Small-molecule profile of mouse KPC pancreatic cancer cells expressing inducible SNAT2

HY15549 is a cell line derived from a pancreatic tumour of a female KPC mouse, which carries oncogenic Kras and loss of p53 in the pancreas. In this subclone the endogenous Slc38a2 gene, encoding the sodium-coupled neutral amino acid transporter SNAT2 (system A), has been deleted. A human SLC38A2 cDNA is supplied under doxycycline control. These cells were kept in doxycycline so the transporter was expressed, grown with dialysed serum, and given water as a vehicle before methanol extraction and a targeted HILIC LC-MS panel.

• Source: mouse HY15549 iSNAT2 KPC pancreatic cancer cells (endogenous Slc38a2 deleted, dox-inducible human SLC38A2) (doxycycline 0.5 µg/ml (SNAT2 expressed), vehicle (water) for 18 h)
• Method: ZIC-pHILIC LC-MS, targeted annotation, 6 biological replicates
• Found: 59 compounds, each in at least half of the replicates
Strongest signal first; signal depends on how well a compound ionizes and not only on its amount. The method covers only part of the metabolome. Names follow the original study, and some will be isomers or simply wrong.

Glycerophosphocholine; Glutamine; Phenylalanine; Glutamic acid; Methionine; Threonine; Glutathione; Alanine; Tyrosine.
Arginine; Creatine; Tryptophan; GABA; Pantothenic acid; N-Acetylalanine; Aspartic acid; Lysine; Phosphocreatine.
Cystathionine; 2-Oxoglutaric acid; Isoleucine; Leucine; beta-Alanine; Serine; beta-Glycerophosphoric acid; Phosphoserine; Galactitol.
Taurine; CAR 4:0; Ornithine; N-Acetylputrescine; CAR 2:0; Carnitine; Argininosuccinic acid; N-Acetylmethionine; Hypotaurine.
N-Acetylneuraminic acid; dCTP; N-Acetylglutamic acid; Kynurenine; Citrulline; CAR 3:0; N6-Isopentenyladenine; Asparagine; Hypoxanthine.
GMP; Guanosine; dATP; Orotic acid; CAR 5:0; 3-Hydroxybutyric acid; 3-Phosphoglyceric acid; Histidine; 2-Phosphoglyceric acid.
dCMP; Cysteinylglycine; Deoxycarnitine; Carnosine; Uridine.

Glycerophosphocholine, glutamine and several medium-derived essential amino acids such as phenylalanine, methionine and threonine lead the list, alongside glutamate and glutathione. Ion counts depend on how well each compound ionizes, so the order is only a rough guide to relative amounts across different metabolites. The six samples are duplicate wells from three independent experiments on a single cell line.